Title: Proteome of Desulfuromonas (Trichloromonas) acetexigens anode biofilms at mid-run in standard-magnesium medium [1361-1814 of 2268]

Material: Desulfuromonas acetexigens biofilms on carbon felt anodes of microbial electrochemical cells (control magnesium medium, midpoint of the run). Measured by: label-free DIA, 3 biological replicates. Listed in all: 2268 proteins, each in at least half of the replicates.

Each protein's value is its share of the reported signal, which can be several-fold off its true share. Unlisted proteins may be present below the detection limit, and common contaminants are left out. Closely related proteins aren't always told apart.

PilZ domain-containing protein (FL622_06800): 45 ppm; NAD(P)/FAD-dependent oxidoreductase (FL622_08765): 45 ppm; Site-specific DNA-methyltransferase (FL622_16490): 45 ppm; 2,3-bisphosphoglycerate-independent phosphoglycerate mutase (gpmI): 45 ppm; Right handed beta helix domain-containing protein (FL622_04595): 45 ppm; OmpA family protein (FL622_15575): 45 ppm; DUF3488 domain-containing protein (FL622_06650): 45 ppm; Adenosylmethionine-8-amino-7-oxononanoate aminotransferase (bioA): 45 ppm; ABC transporter ATP-binding protein (FL622_08080): 45 ppm; PilZ domain-containing protein (FL622_07345): 45 ppm; CHASE2 domain-containing protein (FL622_15570): 45 ppm; tRNA pseudouridine synthase A (truA): 45 ppm; DUF4292 domain-containing protein (FL622_00770): 44 ppm; TonB-dependent receptor (FL622_07065): 44 ppm; NADH-quinone oxidoreductase subunit N (nuoN): 44 ppm; Small ribosomal subunit biogenesis GTPase RsgA (rsgA): 44 ppm; 6,7-dimethyl-8-ribityllumazine synthase (ribH): 44 ppm; TraB/GumN family protein (FL622_13445): 44 ppm; DUF4388 domain-containing protein (FL622_09410): 44 ppm; DEAD/DEAH box helicase (FL622_05735): 44 ppm; Fibronectin type III domain-containing protein (FL622_15275): 43 ppm; tRNA pseudouridine synthase B (truB): 43 ppm; M48 family metallopeptidase (FL622_11705): 43 ppm; TonB-dependent receptor (FL622_11125): 43 ppm; Uncharacterized protein (FL622_01980): 43 ppm.
histidine kinase (FL622_02955): 43 ppm; Holliday junction branch migration complex subunit RuvA (ruvA): 43 ppm; Phosphate/phosphite/phosphonate ABC transporter substrate-binding protein (FL622_16440): 43 ppm; Crotonase (FL622_08685): 43 ppm; cysteine synthase (FL622_11215): 43 ppm; Phage tail sheath family protein (FL622_05655): 43 ppm; Trypsin-like serine protease (FL622_12425): 42 ppm; Protein translocase subunit SecY (secY): 42 ppm; Diguanylate cyclase (FL622_03340): 42 ppm; ABC transporter ATP-binding protein (FL622_09825): 42 ppm; RecQ family ATP-dependent DNA helicase (FL622_14660): 42 ppm; Glutamate racemase (murI): 42 ppm; DUF4824 family protein (FL622_12310): 42 ppm; Tetratricopeptide repeat protein (FL622_01730): 42 ppm; 2-hydroxyglutaryl-CoA dehydratase (FL622_16850): 42 ppm; M6 family metalloprotease domain-containing protein (FL622_05565): 42 ppm; Thiamine-phosphate synthase (thiE): 42 ppm; Heterodisulfide reductase subunit F (FL622_15880): 42 ppm; SLC13 family permease (FL622_09330): 42 ppm; Uncharacterized protein (FL622_16175): 42 ppm; Phosphate-binding protein (FL622_02930): 41 ppm; Cobalt-precorrin 5A hydrolase (FL622_03480): 41 ppm; Pyridine nucleotide-disulfide oxidoreductase (FL622_10895): 41 ppm; MMPL family transporter (FL622_08805): 41 ppm; tRNA(Met) cytidine acetate ligase (tmcAL): 41 ppm.
DUF3467 domain-containing protein (FL622_10250): 41 ppm; histidine kinase (FL622_13470): 41 ppm; ATP-dependent exonuclease SbcCD, C subunit-like protein (FL622_14965): 41 ppm; AAA family ATPase (FL622_01830): 41 ppm; PpiC domain-containing protein (FL622_09290): 41 ppm; Sensor domain-containing diguanylate cyclase (FL622_04980): 40 ppm; CBS domain-containing protein (FL622_01055): 40 ppm; YitT family protein (FL622_16665): 40 ppm; Chromosomal replication initiator protein DnaA (FL622_11790): 40 ppm; Uncharacterized protein (FL622_12110): 40 ppm; NAD-dependent epimerase/dehydratase family protein (FL622_11750): 40 ppm; NAD-dependent epimerase/dehydratase family protein (FL622_00965): 40 ppm; Sigma-54-dependent Fis family transcriptional regulator (FL622_11735): 40 ppm; Asparagine synthase (Glutamine-hydrolyzing) (asnB): 40 ppm; Zeta toxin domain-containing protein (FL622_06700): 40 ppm; Protein MgtC (FL622_07520): 40 ppm; DUF945 domain-containing protein (FL622_03535): 40 ppm; Lipoprotein (FL622_02265): 40 ppm; Toluene tolerance protein (FL622_06030): 39 ppm; FAD:protein FMN transferase (FL622_08100): 39 ppm; histidine kinase (FL622_07060): 39 ppm; FRG domain-containing protein (FL622_02390): 39 ppm; Response regulator (FL622_02965): 39 ppm; Flagellar basal-body rod protein FlgG (flgG): 39 ppm; Cytochrome c3 family protein (FL622_06990): 39 ppm.
YggT family protein (FL622_10215): 39 ppm; histidine kinase (FL622_16750): 39 ppm; RNA methyltransferase (FL622_14825): 39 ppm; AAA family ATPase (FL622_04005): 39 ppm; Deoxyguanosinetriphosphate triphosphohydrolase-like protein (FL622_01635): 39 ppm; GntR family transcriptional regulator (FL622_13965): 38 ppm; Radical SAM protein (FL622_08570): 38 ppm; Glycosyltransferase (FL622_04585): 38 ppm; DUF3999 domain-containing protein (FL622_08005): 38 ppm; DUF4935 domain-containing protein (FL622_13780): 38 ppm; Bifunctional oligoribonuclease/PAP phosphatase NrnA (FL622_02455): 38 ppm; Efflux RND transporter periplasmic adaptor subunit (FL622_01805): 37 ppm; Glycosyltransferase family 39 protein (FL622_06050): 37 ppm; YchF/TatD family DNA exonuclease (FL622_01765): 37 ppm; DUF5935 domain-containing protein (FL622_04525): 37 ppm; Efflux RND transporter periplasmic adaptor subunit (FL622_09180): 37 ppm; Efflux RND transporter permease subunit (FL622_09175): 37 ppm; histidine kinase (FL622_09685): 37 ppm; 50S ribosomal protein L7/L12 (rplL): 37 ppm; ParA family protein (FL622_15985): 37 ppm; Hydroxymethylpyrimidine ABC transporter substrate-binding protein (FL622_04095): 37 ppm; Helicase (FL622_11230): 37 ppm; PilZ domain-containing protein (FL622_10580): 36 ppm; Glycosyl transferase (FL622_13930): 36 ppm; HDOD domain-containing protein (FL622_13005): 36 ppm.
EAL domain-containing protein (FL622_10460): 36 ppm; histidine kinase (FL622_08905): 36 ppm; tRNA (N6-threonylcarbamoyladenosine(37)-N6)-methyltransferase TrmO (tsaA): 36 ppm; Sigma-54-dependent Fis family transcriptional regulator (FL622_08910): 36 ppm; DUF512 domain-containing protein (FL622_01105): 36 ppm; Tetratricopeptide repeat protein (FL622_00635): 36 ppm; UvrABC system protein B (uvrB): 36 ppm; F5/8 type C domain-containing protein (FL622_09135): 36 ppm; Type II secretion system protein GspE N-terminal domain-containing protein (FL622_00805): 36 ppm; Transcriptional regulator (FL622_02295): 35 ppm; LysR family transcriptional regulator (FL622_04085): 35 ppm; N-acetyltransferase (FL622_12275): 35 ppm; SpoVR family protein (FL622_09970): 35 ppm; 50S ribosomal protein L32 (rpmF): 35 ppm; N5-carboxyaminoimidazole ribonucleotide mutase (purE): 35 ppm; histidine kinase (FL622_10125): 35 ppm; Uncharacterized protein (FL622_05145): 35 ppm; BREX-3 system phosphatase PglZ (pglZ): 35 ppm; ABC transporter ATP-binding protein (FL622_13585): 35 ppm; Cytochrome C (FL622_10415): 35 ppm; Class I SAM-dependent RNA methyltransferase (FL622_02150): 35 ppm; NAD(P)/FAD-dependent oxidoreductase (FL622_13670): 35 ppm; Hydrogenase (FL622_16280): 34 ppm; oxoglutarate dehydrogenase (succinyl-transferring) (FL622_03955): 34 ppm; ATP-dependent helicase HrpB (hrpB): 34 ppm.
Zinc ribbon domain-containing protein (FL622_00865): 34 ppm; Spermidine synthase (FL622_10280): 34 ppm; (P)ppGpp synthetase (FL622_12945): 34 ppm; Exodeoxyribonuclease III (xthA): 34 ppm; Ferric uptake regulation protein (fur): 34 ppm; 50S ribosomal protein L31 (rpmE): 34 ppm; Uncharacterized protein (FL622_09845): 34 ppm; Radical SAM protein (FL622_08500): 34 ppm; Portal protein (FL622_00390): 34 ppm; Response regulator transcription factor (FL622_11655): 34 ppm; Cytochrome C (FL622_10195): 34 ppm; Efflux RND transporter periplasmic adaptor subunit (FL622_05220): 34 ppm; Methylenetetrahydrofolate reductase (FL622_14265): 34 ppm; Glycosyltransferase family 4 protein (FL622_04575): 33 ppm; Hydroxyethylthiazole kinase (thiM): 33 ppm; Magnesium transport protein CorA (corA): 33 ppm; MtrB/PioB family outer membrane beta-barrel protein (FL622_01700): 33 ppm; Curli production assembly/transport component CsgG (FL622_05805): 33 ppm; DUF58 domain-containing protein (FL622_06645): 33 ppm; DUF4304 domain-containing protein (FL622_14645): 33 ppm; PaaI family thioesterase (FL622_09580): 33 ppm; TrkA family potassium uptake protein (FL622_06290): 33 ppm; Peptide methionine sulfoxide reductase MsrB (msrB): 33 ppm; Response regulator transcription factor (FL622_10915): 33 ppm; HD domain-containing protein (FL622_09675): 33 ppm.
Metallophosphoesterase (FL622_15680): 33 ppm; Periplasmic heavy metal sensor (FL622_07750): 32 ppm; MEMO1 family protein FL622_01340 (amrB): 32 ppm; histidine kinase (FL622_10920): 32 ppm; VWA domain-containing protein (FL622_09490): 32 ppm; AMP nucleosidase (FL622_03750): 32 ppm; UPF0102 protein FL622_14805 (FL622_14805): 32 ppm; Nucleotidyltransferase domain-containing protein (FL622_15160): 32 ppm; Histone deacetylase family protein (FL622_03275): 32 ppm; Tetrapyrrole methylase domain-containing protein (FL622_05515): 32 ppm; Carboxy-S-adenosyl-L-methionine synthase (cmoA): 32 ppm; DmsE family decaheme c-type cytochrome (FL622_01705): 32 ppm; Long-chain fatty acid--CoA ligase (FL622_01385): 32 ppm; LPS export ABC transporter permease LptG (lptG): 32 ppm; HEAT repeat domain-containing protein (FL622_01180): 32 ppm; Replication-associated recombination protein A (FL622_12290): 32 ppm; Translocation and assembly module subunit TamA (FL622_13255): 32 ppm; TerC family protein (FL622_10470): 32 ppm; DUF4197 domain-containing protein (FL622_11905): 31 ppm; Sigma-54-dependent Fis family transcriptional regulator (FL622_13475): 31 ppm; tRNA-specific 2-thiouridylase MnmA (mnmA): 31 ppm; histidine kinase (FL622_16780): 31 ppm; Periplasmic copper-binding protein NosD beta helix domain-containing protein (FL622_04965): 31 ppm; DUF4433 domain-containing protein (FL622_10630): 31 ppm; Monovalent cation/H+ antiporter subunit D family protein (FL622_16135): 31 ppm.
ABC transporter ATP-binding protein (FL622_03510): 31 ppm; CBS domain-containing protein (FL622_13910): 31 ppm; C2H2-type domain-containing protein (FL622_11380): 31 ppm; histidine kinase (FL622_09475): 31 ppm; 4Fe-4S dicluster domain-containing protein (FL622_13680): 31 ppm; PQQ-binding-like beta-propeller repeat protein (FL622_03300): 31 ppm; PD-(D/E)XK nuclease family protein (FL622_05530): 31 ppm; YchJ family protein (FL622_00815): 31 ppm; IS66 family transposase (FL622_17255): 31 ppm; Type II toxin-antitoxin system RelE/ParE family toxin (FL622_10015): 31 ppm; Sigma-54-dependent Fis family transcriptional regulator (FL622_09640): 31 ppm; DUF1016 domain-containing protein (FL622_06680): 30 ppm; Transcription antitermination protein NusB (nusB): 30 ppm; Ribosomal RNA small subunit methyltransferase E (FL622_08305): 30 ppm; SIS domain-containing protein (FL622_08360): 30 ppm; Histidine biosynthesis bifunctional protein HisIE (hisI): 30 ppm; DUF1318 domain-containing protein (FL622_06825): 30 ppm; Fic family protein (FL622_07825): 30 ppm; NlpC/P60 domain-containing protein (FL622_05720): 30 ppm; Poly-beta-1,6 N-acetyl-D-glucosamine export porin PgaA (pgaA): 30 ppm; dTTP/UTP pyrophosphatase (FL622_07855): 30 ppm; Formate/nitrite transporter family protein (FL622_00665): 30 ppm; ATP-binding protein (FL622_08730): 30 ppm; Hsp20/alpha crystallin family protein (FL622_07150): 30 ppm; Iron-sulfur cluster carrier protein (FL622_11280): 30 ppm.
Molybdopterin oxidoreductase family protein (FL622_08615): 30 ppm; Uncharacterized protein (FL622_04565): 29 ppm; Adenine DNA glycosylase (mutY): 29 ppm; Uncharacterized protein (FL622_08995): 29 ppm; Energy transducer TonB (FL622_13315): 29 ppm; GAF domain-containing protein (FL622_01195): 29 ppm; Acylneuraminate cytidylyltransferase (FL622_07235): 29 ppm; tRNA (N(6)-L-threonylcarbamoyladenosine(37)-C(2))-methylthiotransferase MtaB (mtaB): 29 ppm; Carbohydrate porin (FL622_03265): 29 ppm; HAD-IC family P-type ATPase (FL622_16690): 29 ppm; Phasin family protein (FL622_13405): 29 ppm; TetR/AcrR family transcriptional regulator (FL622_10380): 29 ppm; Alpha/beta hydrolase (FL622_01615): 29 ppm; Uncharacterized protein (FL622_01735): 29 ppm; Aminotransferase (FL622_09750): 29 ppm; KamA family radical SAM protein (FL622_11520): 29 ppm; DEAD/DEAH box helicase (FL622_08985): 28 ppm; Right-handed parallel beta-helix repeat-containing protein (FL622_10290): 28 ppm; DUF2062 domain-containing protein (FL622_08565): 28 ppm; Radical SAM protein (FL622_01955): 28 ppm; Right-handed parallel beta-helix repeat-containing protein (FL622_15460): 28 ppm; Molybdopterin synthase catalytic subunit (FL622_12450): 28 ppm; histidine kinase (FL622_01970): 28 ppm; SHOCT domain-containing protein (FL622_11565): 28 ppm; SLC13 family permease (FL622_06325): 28 ppm.
Type II toxin-antitoxin system MqsA family antitoxin (FL622_05865): 28 ppm; ABC transporter permease (FL622_12580): 28 ppm; Oxaloacetate decarboxylase gamma chain (FL622_08475): 28 ppm; Phosphopantetheine adenylyltransferase (coaD): 28 ppm; Cyclic pyranopterin monophosphate synthase (moaC): 28 ppm; 3-oxoacyl-ACP synthase III (FL622_00980): 28 ppm; 1,4-dihydroxy-6-naphtoate synthase (mqnD): 28 ppm; Pyrroline-5-carboxylate reductase (proC): 27 ppm; DUF3426 domain-containing protein (FL622_14230): 27 ppm; ThiF family adenylyltransferase (FL622_04515): 27 ppm; ATP-binding protein (FL622_16660): 27 ppm; MogA/MoaB family molybdenum cofactor biosynthesis protein (FL622_00210): 27 ppm; DUF2062 domain-containing protein (FL622_04905): 27 ppm; Right-handed parallel beta-helix repeat-containing protein (FL622_04960): 27 ppm; PH domain-containing protein (FL622_16540): 27 ppm; GGDEF domain-containing protein (FL622_03490): 27 ppm; Peptidyl-prolyl cis-trans isomerase (FL622_16395): 27 ppm; Prepilin-type N-terminal cleavage/methylation domain-containing protein (FL622_11815): 27 ppm; Virulence RhuM family protein (FL622_11610): 27 ppm; GNAT family N-acetyltransferase (FL622_11085): 27 ppm; Carboxypeptidase regulatory-like domain-containing protein (FL622_10295): 27 ppm; DNA polymerase IV (dinB): 27 ppm; Potassium transporter TrkA (FL622_10900): 27 ppm; MerR family transcriptional regulator (FL622_10225): 26 ppm; HDOD domain-containing protein (FL622_02995): 26 ppm.
DUF1156 domain-containing protein (FL622_12295): 26 ppm; histidine kinase (FL622_10360): 26 ppm; Sugar transferase (FL622_05880): 26 ppm; Cyclic nucleotide-binding domain-containing protein (FL622_01560): 26 ppm; Transcription factor zinc-finger domain-containing protein (FL622_02240): 26 ppm; Glycosyltransferase family 4 protein (FL622_12775): 26 ppm; histidine kinase (FL622_06335): 26 ppm; HDOD domain-containing protein (FL622_03545): 26 ppm; Transcription elongation factor GreA (greA): 26 ppm; Response regulator (FL622_07765): 26 ppm; ABC transporter ATP-binding protein (FL622_08085): 26 ppm; MOSC domain-containing protein (FL622_00205): 26 ppm; Formamidopyrimidine-DNA glycosylase (mutM): 26 ppm; ABC transporter ATP-binding protein (FL622_05955): 26 ppm; histidine kinase (FL622_09380): 26 ppm; Uncharacterized protein (FL622_05810): 26 ppm; UDP-2,3-diacylglucosamine diphosphatase (FL622_00095): 26 ppm; SDR family oxidoreductase (FL622_03725): 26 ppm; Radical SAM protein (FL622_07245): 26 ppm; 4Fe-4S binding protein (FL622_10235): 25 ppm; Type II toxin-antitoxin system RelE/ParE family toxin (FL622_04655): 25 ppm; Cyclic nucleotide-binding domain-containing protein (FL622_12555): 25 ppm; Dinitrogenase iron-molybdenum cofactor biosynthesis protein (FL622_11270): 25 ppm; Alpha/beta hydrolase (FL622_03525): 25 ppm; 8-oxo-dGTP diphosphatase MutT (mutT): 25 ppm.
YifB family Mg chelatase-like AAA ATPase (FL622_16185): 25 ppm; Zinc dependent phospholipase C family protein (FL622_09660): 25 ppm; UPF0502 protein FL622_07510 (FL622_07510): 25 ppm; (4Fe-4S)-binding protein (FL622_08855): 25 ppm; 2-oxoacid ferredoxin oxidoreductase (FL622_07630): 25 ppm; Glycosyltransferase family 4 protein (FL622_04560): 25 ppm; GspB domain-containing protein (FL622_12175): 25 ppm; Polyphosphate kinase (ppk1): 25 ppm; MFS transporter (FL622_00355): 25 ppm; Mg-protoporphyrin IX chelatase (FL622_09495): 24 ppm; RING-type E3 ubiquitin transferase (FL622_08960): 24 ppm; Type II toxin-antitoxin system HigB family toxin (FL622_15330): 24 ppm; Beta-lactamase (blaOXA): 24 ppm; UDP-4-amino-4, 6-dideoxy-N-acetyl-beta-L-altrosamine transaminase (pseC): 24 ppm; DUF2384 domain-containing protein (FL622_11110): 24 ppm; Prevent host death protein Phd antitoxin (FL622_16825): 24 ppm; IS1380 family transposase (FL622_13295): 24 ppm; Glycosyltransferase (FL622_16315): 24 ppm; pH regulation protein F (FL622_16160): 24 ppm; NAD(P)H-dependent dehydrogenase/reductase (FL622_02815): 24 ppm; histidine kinase (FL622_16795): 24 ppm; Methylenetetrahydrofolate--tRNA-(uracil-5-)-methyltransferase TrmFO (trmFO): 24 ppm; Hsp20/alpha crystallin family protein (FL622_07990): 24 ppm; Diguanylate cyclase (FL622_07010): 24 ppm; Lipid biosynthesis B12-binding/radical SAM protein (FL622_08575): 24 ppm.
DNA-protecting protein DprA (dprA): 24 ppm; GGDEF domain-containing protein (FL622_16355): 24 ppm; DNA 3'-5' helicase (FL622_05525): 24 ppm; Phage tail protein (FL622_05645): 24 ppm; Sulfate transporter CysZ (cysZ): 24 ppm; CoA pyrophosphatase (FL622_14865): 24 ppm; EAL domain-containing protein (FL622_15450): 24 ppm; Preprotein translocase subunit SecB (FL622_05860): 24 ppm; Peptide-binding protein (FL622_00775): 24 ppm; Flagellar hook-associated protein 1 (flgK): 24 ppm; Restriction endonuclease subunit S (FL622_05070): 24 ppm; EAL domain-containing protein (FL622_07480): 24 ppm; Tyrosine recombinase XerD (xerD): 23 ppm; Type III pantothenate kinase (coaX): 23 ppm; AAA family ATPase (FL622_06640): 23 ppm; Lipoprotein (FL622_10845): 23 ppm; Futalosine hydrolase (mqnB): 23 ppm; PilZ domain-containing protein (FL622_11500): 23 ppm; Restriction endonuclease subunit R (FL622_15605): 23 ppm; histidine kinase (FL622_00555): 23 ppm; SMC family ATPase (FL622_12510): 23 ppm; C-type cytochrome (FL622_05550): 23 ppm; PQQ-binding-like beta-propeller repeat protein (FL622_11410): 23 ppm; Toll/interleukin-1 receptor domain-containing protein (FL622_11785): 23 ppm; histidine kinase (prsK): 23 ppm.
indole-3-glycerol-phosphate synthase (FL622_01470): 23 ppm; Type I restriction enzyme endonuclease subunit (FL622_06705): 23 ppm; NUDIX hydrolase (FL622_15260): 23 ppm; Flagellar hook-length control protein FliK (FL622_03075): 23 ppm; Sigma-54-dependent Fis family transcriptional regulator (FL622_07425): 23 ppm; DAHP synthase ferredoxin-like domain-containing protein (FL622_05190): 23 ppm, detected in 2 of 3; Type II toxin-antitoxin system RelE/ParE family toxin (FL622_15475): 23 ppm; histidine kinase (FL622_08645): 23 ppm; FecR protein domain-containing protein (FL622_15580): 23 ppm; Pyridoxine 5'-phosphate synthase (pdxJ): 23 ppm; tRNA (cytidine(34)-2'-O)-methyltransferase (trmL): 23 ppm; DUF3300 domain-containing protein (FL622_06850): 23 ppm; CAAX prenyl protease-related protein (FL622_04370): 23 ppm; Chorismate dehydratase (mqnA): 22 ppm; histidine kinase (FL622_14610): 22 ppm; tRNA-cytidine(32) 2-sulfurtransferase (ttcA): 22 ppm; GTP 3',8-cyclase (moaA): 22 ppm; PpiC domain-containing protein (FL622_04895): 22 ppm; histidine kinase (FL622_14900): 22 ppm; 30S ribosomal protein S21 (rpsU): 22 ppm; HDIG domain-containing protein (FL622_05240): 22 ppm; TonB family protein (FL622_14255): 22 ppm; Ni/Fe hydrogenase subunit alpha (FL622_07465): 22 ppm; Helix-turn-helix transcriptional regulator (FL622_08925): 22 ppm; ABC transporter permease (FL622_02840): 22 ppm.
Carboxypeptidase regulatory-like domain-containing protein (FL622_10305): 22 ppm; Sigma-54-dependent Fis family transcriptional regulator (FL622_09470): 22 ppm; PASTA domain-containing protein (FL622_14755): 22 ppm; Restriction endonuclease subunit S (FL622_04850): 22 ppm; tRNA-dihydrouridine synthase (dusB): 22 ppm; site-specific DNA-methyltransferase (adenine-specific) (FL622_06675): 22 ppm; Rubrerythrin family protein (FL622_09270): 22 ppm; UPF0313 protein FL622_00590 (FL622_00590): 22 ppm; Type I-C CRISPR-associated protein Cas8c/Csd1 (cas8c): 22 ppm; histidine kinase (FL622_06280): 21 ppm; GGDEF domain-containing protein (FL622_10355): 21 ppm, detected in 2 of 3; Type II toxin-antitoxin system HipA family toxin (FL622_11585): 21 ppm; Type II secretion system F family protein (FL622_13105): 21 ppm; GeoRSP system radical SAM/SPASM protein (FL622_04935): 21 ppm; Sugar fermentation stimulation protein homolog (sfsA): 21 ppm; ABC transporter substrate-binding protein (FL622_07055): 21 ppm; TetR/AcrR family transcriptional regulator (FL622_05225): 21 ppm; Single-stranded-DNA-specific exonuclease RecJ (recJ): 21 ppm; 50S ribosomal protein L21 (rplU): 21 ppm; Hydrogenase (FL622_07455): 21 ppm; EAL domain-containing protein (FL622_08220): 21 ppm; Transcriptional regulator (FL622_05045): 21 ppm; histidine kinase (FL622_04130): 21 ppm; protein-tyrosine-phosphatase (FL622_05025): 21 ppm; Virulence RhuM family protein (FL622_11600): 21 ppm.
Bacteriohemerythrin (FL622_00955): 21 ppm; Formylmethanofuran dehydrogenase (FL622_11150): 21 ppm; Rrf2 family transcriptional regulator (FL622_00435): 20 ppm; Permease (FL622_11985): 20 ppm; Adenosylcobinamide-GDP ribazoletransferase (cobS): 20 ppm; DNA repair protein RecN (recN): 20 ppm; DNA ligase (FL622_16475): 20 ppm; Ferritin (FL622_05465): 20 ppm; Sulfurtransferase (FL622_11535): 20 ppm; DUF4080 domain-containing protein (FL622_09810): 20 ppm; Type II toxin-antitoxin system HipA family toxin (FL622_10760): 20 ppm; DivIVA domain-containing protein (FL622_10210): 20 ppm; Ferritin (FL622_07645): 20 ppm; Polysaccharide deacetylase family protein (FL622_05475): 19 ppm; Penicillin-binding protein 2 (mrdA): 19 ppm; DUF2520 domain-containing protein (FL622_15500): 19 ppm; DUF1819 family protein (FL622_16460): 19 ppm; 4Fe-4S dicluster domain-containing protein (FL622_03410): 19 ppm; Methyltransferase domain-containing protein (FL622_07225): 19 ppm; Polysaccharide deacetylase (FL622_04580): 19 ppm; ATP-binding protein (FL622_05680): 19 ppm; FAD-dependent oxidoreductase (FL622_01020): 19 ppm; DUF4388 domain-containing protein (FL622_14880): 19 ppm; DUF2914 domain-containing protein (FL622_12240): 19 ppm; DUF4445 domain-containing protein (FL622_12855): 19 ppm.
histidine kinase (FL622_09925): 19 ppm; U32 family peptidase (FL622_07895): 18 ppm; Dihydropteroate synthase (folP): 18 ppm; 4Fe-4S binding protein (FL622_10255): 18 ppm; Probable endonuclease 4 (nfo): 18 ppm; Cytochrome c3 family protein (FL622_12610): 18 ppm; Transporter (FL622_11325): 18 ppm; N-acetylneuraminic acid synthase (FL622_07230): 18 ppm; Phosphatidylserine/phosphatidylglycerophosphate/ cardiolipin synthase family protein (FL622_07500): 18 ppm; 5'-deoxynucleotidase (FL622_06605): 18 ppm; Rubredoxin (FL622_15480): 18 ppm; Enoyl-CoA hydratase/isomerase family protein (FL622_05765): 18 ppm; HEAT repeat domain-containing protein (FL622_09795): 18 ppm; Cation acetate symporter (FL622_15710): 18 ppm; Flagellar biosynthesis protein FlhA (flhA): 18 ppm; Na/Pi cotransporter family protein (FL622_09370): 18 ppm; Uncharacterized protein (FL622_13340): 18 ppm; Bro-N domain-containing protein (FL622_00520): 18 ppm; Type II toxin-antitoxin system RelE/ParE family toxin (FL622_04605): 18 ppm; Type II toxin-antitoxin system HipA family toxin YjjJ (yjjJ): 18 ppm; Hydrogenase nickel incorporation protein HypB (hypB): 18 ppm; SWIM-type domain-containing protein (FL622_05730): 18 ppm; Diguanylate cyclase (FL622_07355): 18 ppm; Mercuric reductase (FL622_05035): 18 ppm; HAMP domain-containing protein (FL622_16760): 17 ppm.
Queuine tRNA-ribosyltransferase (tgt): 17 ppm; TIGR01212 family radical SAM protein (FL622_04135): 17 ppm; Serine/threonine-protein phosphatase (FL622_03210): 17 ppm; Ppx/GppA family phosphatase (FL622_01545): 17 ppm; FemAB family PEP-CTERM system-associated protein (FL622_04495): 17 ppm; Helix-turn-helix domain-containing protein (FL622_08055): 17 ppm; Class I SAM-dependent methyltransferase (FL622_12770): 17 ppm; Ribosomal protein L11 methyltransferase (prmA): 17 ppm; D,D-heptose 1,7-bisphosphate phosphatase (gmhB): 17 ppm; D-2-hydroxyacid dehydrogenase (FL622_15515): 17 ppm; FtsX-like permease family protein (FL622_15085): 17 ppm; Uncharacterized protein (FL622_09255): 17 ppm; Uncharacterized protein (FL622_07965): 17 ppm; histidine kinase (FL622_12115): 17 ppm; pre-crRNA processing endonuclease (cas5c): 17 ppm; ABC transporter ATP-binding protein (FL622_01715): 17 ppm; Membrane integrity-associated transporter subunit PqiC (FL622_00255): 16 ppm; Lipoprotein (FL622_01555): 16 ppm; Riboflavin synthase (FL622_05385): 16 ppm; CoA pyrophosphatase (FL622_03595): 16 ppm; DUF4105 domain-containing protein (FL622_00875): 16 ppm; PEP-CTERM/exosortase system-associated acyltransferase (FL622_04435): 16 ppm; Cytochrome B5 (FL622_04145): 16 ppm; L-threonine 3-dehydrogenase (tdh): 16 ppm; tRNA (cytidine/uridine-2'-O-)-methyltransferase TrmJ (trmJ): 16 ppm.
Plasmid pRiA4b ORF-3 family protein (FL622_04820): 16 ppm; HDOD domain-containing protein (FL622_12330): 16 ppm; Translocation/assembly module TamB (FL622_13250): 16 ppm; Class I SAM-dependent methyltransferase (FL622_06785): 16 ppm.